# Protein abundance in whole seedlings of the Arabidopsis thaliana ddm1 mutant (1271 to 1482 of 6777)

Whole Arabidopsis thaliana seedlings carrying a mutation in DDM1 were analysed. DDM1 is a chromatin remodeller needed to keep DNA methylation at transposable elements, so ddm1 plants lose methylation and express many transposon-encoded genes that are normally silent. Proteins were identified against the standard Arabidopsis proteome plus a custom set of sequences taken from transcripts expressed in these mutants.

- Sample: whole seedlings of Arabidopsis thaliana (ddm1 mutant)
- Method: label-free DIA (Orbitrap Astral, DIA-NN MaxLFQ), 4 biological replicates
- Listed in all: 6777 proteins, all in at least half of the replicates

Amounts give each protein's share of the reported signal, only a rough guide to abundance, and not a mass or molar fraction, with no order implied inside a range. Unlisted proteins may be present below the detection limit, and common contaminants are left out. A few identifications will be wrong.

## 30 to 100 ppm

| gene | accession | name |
| --- | --- | --- |
| AAE15 | Q8W471 | Long-chain-fatty-acid--[acyl-carrier-protein] ligase AEE15, chloroplastic |
| ABCI8 | Q9ZS97 | Iron-sulfur cluster assembly SufBD family protein ABCI8, chloroplastic |
| ADF3 | Q9ZSK4 | Actin-depolymerizing factor 3 |
| AGAL2 | Q8RX86 | Alpha-galactosidase 2 |
| AK1 | Q9LYU8 | Aspartokinase 1, chloroplastic |
| ALBA1 | Q93VA8 | Alba DNA/RNA-binding protein |
| ALDH7B4 | Q9SYG7 | Aldehyde dehydrogenase family 7 member B4 |
| ALY2 | Q8L719 | THO complex subunit 4B |
| APX3 | Q42564 | L-ascorbate peroxidase 3 |
| AQI | F4JTK8 | N-acyl-aliphatic-L-amino acid amidohydrolase |
| AR401 | Q9C9M1 | Protein-lysine N-methyltransferase At1g66680 |
| ARO2 | Q9FKW5 | Armadillo repeat only 2 |
| ASPG1 | Q9LS40 | Protein ASPARTIC PROTEASE IN GUARD CELL 1 |
| At1g08880/At1g54690 | O04848 | Probable histone H2AXa |
| At1g11930 | Q944L8 | Pyridoxal phosphate homeostasis protein |
| At1g12230 | Q9FWX0 | transaldolase |
| At1g17220 | Q9SHI1 | Translation initiation factor IF-2, chloroplastic |
| At1g18070 | Q8L835 | Eukaryotic peptide chain release factor GTP-binding subunit |
| At1g30720 | Q9SA87 | Berberine bridge enzyme-like 10 |
| At1g42960 | Q9C7S3 | Inner membrane localized protein |
| At1g49750 | Q9FXA1 | At1g49750 |
| At1g51060 | Q9C681 | Probable histone H2A.1 |
| At1g62640 | P49243 | Beta-ketoacyl-[acyl-carrier-protein] synthase III, chloroplastic |
| At1g64710 | Q8VZ49 | Alcohol dehydrogenase-like 4 |
| At1g64760 | Q6NKW9 | Glucan endo-1,3-beta-glucosidase 8 |
| At1g73230 | Q9CAT7 | Nascent polypeptide-associated complex subunit beta |
| At1g77060 | O49290 | Carboxyvinyl-carboxyphosphonate phosphorylmutase, chloroplastic |
| At2g17340 | Q949P3 | Damage-control phosphatase At2g17340 |
| At2g21250 | Q9SJV2 | NAD(P)-linked oxidoreductase superfamily protein |
| At2g27680 | Q9ZUX0 | At2g27680/F15K20.22 |
| At2g30620 | P26569 | Histone H1.2 |
| At2g39670 | F4IVY6 | Radical SAM superfamily protein |
| At2g43770 | O22826 | At2g43770 |
| At2g44640 | O80503 | Expressed protein |
| At3g15020 | Q9LKA3 | Malate dehydrogenase 2, mitochondrial |
| At3g23600 | Q9LUG8 | AT3g23600/MDB19_9 |
| At3g45310 | Q8RWQ9 | Thiol protease aleurain-like |
| At3g58140 | Q94K73 | Phenylalanine--tRNA ligase, chloroplastic/mitochondrial |
| At3g63540 | P82658 | Thylakoid lumenal 19 kDa protein, chloroplastic |
| At4g13200 | Q8LDV3 | Uncharacterized protein At4g13200, chloroplastic |
| At4g18440 | Q8RY94 | Adenylosuccinate lyase |
| At4g39280 | Q9T034 | Phenylalanine--tRNA ligase alpha subunit, cytoplasmic |
| At4g39970 | Q680K2 | Haloacid dehalogenase-like hydrolase domain-containing protein At4g39970 |
| At5g08650 | Q9FNM5 | Translation factor GUF1 homolog, chloroplastic |
| At5g14590 | Q8LPJ5 | Isocitrate dehydrogenase [NADP], chloroplastic/mitochondrial |
| At5g16040 | Q9LFS0 | At5g16040 |
| At5g16450 | Q9FFE0 | Putative 4-hydroxy-4-methyl-2-oxoglutarate aldolase 2 |
| At5g19440 | Q29Q34 | At5g19440 |
| At5g24165 | Q8LDQ8 | At5g24165 |
| At5g42220 | Q8L745 | AT5g42220/K5J14_2 |
| At5g47840 | Q9FIJ7 | Adenylate kinase 2, chloroplastic |
| At5g56900 | Q84WU9 | Zinc finger CCCH domain-containing protein 64 |
| At5g58480 | Q9FGH4 | Glucan endo-1,3-beta-glucosidase 9 |
| At5g61970 | Q9FH46 | Signal recognition particle subunit SRP68 |
| BCAT1 | Q93Y32 | Branched-chain-amino-acid aminotransferase 1, mitochondrial |
| BGLU44 | Q9LV33 | Beta-glucosidase 44 |
| BLP1 | Q8VZ68 | Is a member of the PF|00364 Biotin-requiring enzymes family |
| BRN1 | Q8LFS6 | RNA-binding protein BRN1 |
| BXL6 | Q9LXA8 | Probable beta-D-xylosidase 6 |
| CAD7 | Q02971 | Cinnamyl alcohol dehydrogenase 7 |
| CATHB3 | Q94K85 | Cathepsin B-like protease 3 |
| CCT2 | Q940P8 | T-complex protein 1 subunit beta |
| CCT4 | Q9LV21 | T-complex protein 1 subunit delta |
| CCT5 | O04450 | T-complex protein 1 subunit epsilon |
| CLPB3 | Q9LF37 | Chaperone protein ClpB3, chloroplastic |
| clpP1 | P56772 | Chloroplastic ATP-dependent Clp protease proteolytic subunit 1 |
| CLPP6 | Q9SAA2 | ATP-dependent Clp protease proteolytic subunit 6, chloroplastic |
| COX2 | P93285 | Cytochrome c oxidase subunit 2 |
| CPK3 | Q42479 | Calcium-dependent protein kinase 3 |
| CPN10 | P34893 | 10 kDa chaperonin, mitochondrial |
| CSI1 | F4IIM1 | Protein CELLULOSE SYNTHASE INTERACTIVE 1 |
| CSN5A | Q8LAZ7 | COP9 signalosome complex subunit 5a |
| CSP3 | Q94C69 | Cold shock domain-containing protein 3 |
| DHAR2 | Q9FRL8 | Glutathione S-transferase DHAR2 |
| DIM | Q39085 | Delta(24)-sterol reductase |
| DIR20 | Q9C891 | Dirigent protein 20 |
| DJA6 | Q9SJZ7 | Chaperone protein dnaJ A6, chloroplastic |
| DRP1C | Q8LF21 | Phragmoplastin DRP1C |
| EIF4B2 | Q9SAD7 | Eukaryotic translation initiation factor 4B2 |
| EIF6-2 | Q9M060 | Eukaryotic translation initiation factor 6-2 |
| EIN2 | Q9S814 | Ethylene-insensitive protein 2 |
| EMB2247 | F4KE63 | Valine--tRNA ligase, chloroplastic/mitochondrial 2 |
| ENODL14 | Q9SK27 | Early nodulin-like protein 14 |
| ERDJ3B | Q9LZK5 | DnaJ protein ERDJ3B |
| F13I12.120 | Q9SD66 | Thylakoid soluble phosphoprotein |
| F17A17.6 | Q9S7W4 | thiohydroximate-O-sulfate sulfate/sulfur-lyase (nitrile-forming) |
| F24G16.250 | Q9M1X8 | Nucleic acid-binding, OB-fold-like protein |
| FAB2 | O22832 | Stearoyl-[acyl-carrier-protein] 9-desaturase 7, chloroplastic |
| FKBP15-2 | Q38936 | Peptidyl-prolyl cis-trans isomerase FKBP15-2 |
| FLK | Q9SR13 | Flowering locus K homology domain |
| FTSZ2-1 | O82533 | Cell division protein FtsZ homolog 2-1, chloroplastic |
| GAMMACA3 | Q94AU7 | Gamma carbonic anhydrase 3, mitochondrial |
| GAMMACAL1 | Q9FMV1 | Gamma carbonic anhydrase-like 1, mitochondrial |
| GBPL3 | F4KG14 | Guanylate-binding family protein |
| GCP1 | Q94B08 | Germination-specific cysteine protease 1 |
| GPX1 | P52032 | Phospholipid hydroperoxide glutathione peroxidase 1, chloroplastic |
| GRF2 | Q01525 | 14-3-3-like protein GF14 omega |
| GRF5 | P42645 | 14-3-3-like protein GF14 upsilon |
| GRF8 | P48348 | 14-3-3-like protein G-BOX factor 14 kappa |
| GRXS15 | Q8LBK6 | Monothiol glutaredoxin-S15, mitochondrial |
| GSDA | Q94BU8 | Guanosine deaminase |
| GSTF2 | P46422 | Glutathione S-transferase F2 |
| GSTL3 | Q9LZ06 | Glutathione S-transferase L3 |
| GSTU20 | Q8L7C9 | Glutathione S-transferase U20 |
| HBP5 | F4K452 | SOUL heme-binding family protein |
| HCF244 | O65502 | Protein HIGH CHLOROPHYLL FLUORESCENCE PHENOTYPE 244, chloroplastic |
| HIL1 | A0A1P8B415 | Triglyceride lipase |
| HINT1 | Q8GUN2 | Adenylylsulfatase HINT1 |
| HOP2 | Q5XEP2 | Hsp70-Hsp90 organizing protein 2 |
| HSP70-8 | Q9SKY8 | Heat shock 70 kDa protein 8 |
| IMPA2 | F4JL11 | Importin subunit alpha-2 |
| IMPL1 | Q94F00 | Phosphatase IMPL1, chloroplastic |
| IPMS1 | Q9LPR4 | 2-isopropylmalate synthase 1, chloroplastic |
| IPS3 | Q9LX12 | Probable inositol 3-phosphate synthase isozyme 3 |
| IRP1 | Q9SFU7 | AT3g07170/T1B9_17 |
| IVD | Q9SWG0 | Isovaleryl-CoA dehydrogenase, mitochondrial |
| JAL20 | O80998 | Jacalin-related lectin 20 |
| JAL35 | O04309 | Jacalin-related lectin 35 |
| KAS2 | Q9C9P4 | 3-oxoacyl-[acyl-carrier-protein] synthase II, chloroplastic |
| KCR1 | Q8L9C4 | Very-long-chain 3-oxoacyl-CoA reductase 1 |
| KIN14A | Q9LX99 | Kinesin-like protein KIN-14A |
| LOX1 | Q06327 | Linoleate 9S-lipoxygenase 1 |
| LPA3 | Q8H0W0 | Protein LPA3 |
| LYM1 | Q93ZH0 | LysM domain-containing GPI-anchored protein 1 |
| MAB16.20 | F4K2Y3 | Alpha/beta-Hydrolases superfamily protein |
| MAH20.10 | Q93VT6 | Ribosomal RNA small subunit methyltransferase J |
| MCD7.8 | Q9FM97 | Pyruvate kinase |
| MDH2 | P57106 | Malate dehydrogenase 2, cytoplasmic |
| MES2 | O80476 | Methylesterase 2 |
| MFP2 | Q9ZPI5 | Peroxisomal fatty acid beta-oxidation multifunctional protein MFP2 |
| MJK13.11 | Q9LE80 | AT3g15450/MJK13_11 |
| MLP43 | Q9SSK5 | MLP-like protein 43 |
| MORF2 | O22793 | Multiple organellar RNA editing factor 2, chloroplastic |
| MORF8 | Q9LKA5 | Multiple organellar RNA editing factor 8, chloroplastic/mitochondrial |
| MOS11 | Q9LZ08 | Protein MODIFIER OF SNC1 11 |
| MPK3 | Q39023 | Mitogen-activated protein kinase 3 |
| MPPalpha2 | O04308 | Probable mitochondrial-processing peptidase subunit alpha-2, chloroplastic/mitochondrial |
| MRH10.13 | Q9FNC4 | HAD superfamily, subfamily IIIB acid phosphatase |
| MTN1 | Q9T0I8 | 5'-methylthioadenosine nucleosidase |
| MVD1 | O23722 | Diphosphomevalonate decarboxylase MVD1, peroxisomal |
| NAA15 | Q8VZM1 | N-terminal acetyltransferase A complex auxiliary subunit NAA15 |
| NAD-ME2 | Q8L7K9 | NAD-dependent malic enzyme 2, mitochondrial |
| NCL | Q8L636 | Sodium/calcium exchanger NCL |
| OVA7 | Q8RWT8 | Serine--tRNA ligase, chloroplastic/mitochondrial |
| PAB | Q94JY0 | Protein IN CHLOROPLAST ATPASE BIOGENESIS, chloroplastic |
| PAP8 | Q941D3 | Probable plastid-lipid-associated protein 8, chloroplastic |
| PAPP5 | Q84XU2 | Serine/threonine-protein phosphatase 5 |
| PBE1 | O23717 | Proteasome subunit beta type-5-A |
| PDE327 | F4JQE2 | FAD/NAD(P)-binding oxidoreductase family protein |
| PDIL1-3 | Q8VX13 | Protein disulfide isomerase-like 1-3 |
| PER16 | Q96518 | Peroxidase 16 |
| petD | P56774 | Cytochrome b6-f complex subunit 4 |
| PFP-ALPHA2 | Q9C9K3 | Pyrophosphate--fructose 6-phosphate 1-phosphotransferase subunit alpha 2 |
| PGD1 | Q9SH69 | 6-phosphogluconate dehydrogenase, decarboxylating 1, chloroplastic |
| PHB3 | O04331 | Prohibitin-3, mitochondrial |
| PHS1 | Q9LIB2 | Alpha-glucan phosphorylase 1 |
| PIP2-6 | Q9ZV07 | Probable aquaporin PIP2-6 |
| PIRL9 | Q8VYG9 | Plant intracellular Ras-group-related LRR protein 9 |
| PMDH1 | O82399 | Malate dehydrogenase 1, peroxisomal |
| PNSL5 | Q9ASS6 | Photosynthetic NDH subunit of lumenal location 5, chloroplastic |
| PPC3 | Q84VW9 | Phosphoenolpyruvate carboxylase 3 |
| PPC3-1.2 | Q9SIU8 | Probable protein phosphatase 2C 20 |
| PPD6 | Q9LXX5 | PsbP domain-containing protein 6, chloroplastic |
| PSB27-1 | Q9LR64 | Photosystem II repair protein PSB27-H1, chloroplastic |
| PSB28 | Q8W0Y8 | Photosystem II reaction center PSB28 protein, chloroplastic |
| PUR2 | P52420 | Phosphoribosylamine--glycine ligase, chloroplastic |
| PYL1 | Q8VZS8 | Abscisic acid receptor PYL1 |
| RAD23C | Q84L31 | Ubiquitin receptor RAD23c |
| RAF1.2 | Q9SR19 | Rubisco accumulation factor 1.2, chloroplastic |
| RBG5 | Q9C909 | Glycine-rich RNA-binding protein 5, mitochondrial |
| RBP47B | Q0WW84 | Polyadenylate-binding protein RBP47B |
| RCE1 | Q9SDY5 | NEDD8-conjugating enzyme Ubc12 |
| RGP1 | Q9SRT9 | UDP-arabinopyranose mutase 1 |
| RH26 | Q9FNM7 | DEAD-box ATP-dependent RNA helicase 26 |
| RH37 | Q84W89 | DEAD-box ATP-dependent RNA helicase 37 |
| RH38 | Q93ZG7 | DEAD-box ATP-dependent RNA helicase 38 |
| RH53 | Q9LUW5 | DEAD-box ATP-dependent RNA helicase 53, mitochondrial |
| RIN1 | Q9FMR9 | RuvB-like protein 1 |
| RPH1 | Q9ZU82 | Protein RESISTANCE TO PHYTOPHTHORA 1, chloroplastic |
| RPL5B | P49227 | Large ribosomal subunit protein uL18y |
| RPN2A | O48844 | 26S proteasome non-ATPase regulatory subunit 1 homolog A |
| RPN5A | Q9FIB6 | 26S proteasome non-ATPase regulatory subunit 12 homolog A |
| rpoB | P50546 | DNA-directed RNA polymerase subunit beta |
| RTNLB1 | Q9SUR3 | Reticulon-like protein B1 |
| SAFE1 | Q8VZB5 | Rubisco methyltransferase family protein |
| SAL1 | Q42546 | 3'(2'),5'-bisphosphate nucleotidase 1 |
| SAR1B | Q01474 | Small COPII coat GTPase SAR1B |
| SCPL46 | Q8VY01 | Serine carboxypeptidase-like 46 |
| SE | Q9ZVD0 | Serrate RNA effector molecule |
| SEC31B | Q8L611 | Protein transport protein SEC31 homolog B |
| SECA1 | Q9SYI0 | Protein translocase subunit SECA1, chloroplastic |
| SKU5 | Q9SU40 | Monocopper oxidase-like protein SKU5 |
| SMT2 | Q39227 | 24-methylenesterol C-methyltransferase 2 |
| SOT8 | Q9FX56 | Cytosolic sulfotransferase 8 |
| SQD1 | O48917 | UDP-sulfoquinovose synthase, chloroplastic |
| SSL9 | Q9M1J6 | Protein STRICTOSIDINE SYNTHASE-LIKE 9 |
| THIC | O82392 | Phosphomethylpyrimidine synthase, chloroplastic |
| TL17 | P81760 | Thylakoid lumenal 17.4 kDa protein, chloroplastic |
| TOC159 | O81283 | Translocase of chloroplast 159, chloroplastic |
| TWN2 | P93736 | Valine--tRNA ligase, mitochondrial 1 |
| UCH2 | O04482 | Ubiquitin carboxyl-terminal hydrolase 2 |
| UCR1-1/UCR1-2 | Q94JS0 | Cytochrome b-c1 complex subunit Rieske-1, mitochondrial |
| UGE1 | Q42605 | Bifunctional UDP-glucose 4-epimerase and UDP-xylose 4-epimerase 1 |
| UP3 | Q9SIP1 | Stress-response A/B barrel domain-containing protein UP3 |
| VDE1 | Q39249 | Violaxanthin de-epoxidase, chloroplastic |
| VHA-C | Q9SDS7 | V-type proton ATPase subunit C |
| VPS32.1 | O82197 | Vacuolar protein sorting-associated protein 32 homolog 1 |
| WHY1 | Q9M9S3 | Single-stranded DNA-binding protein WHY1, chloroplastic |
| WLIM1 | Q94JX5 | LIM domain-containing protein WLIM1 |
| Y14 | F4I9J7 | RNA-binding protein Y14 |
| ycf4 | P56788 | Photosystem I assembly protein Ycf4 |
| ZEP | Q9FGC7 | Zeaxanthin epoxidase, chloroplastic |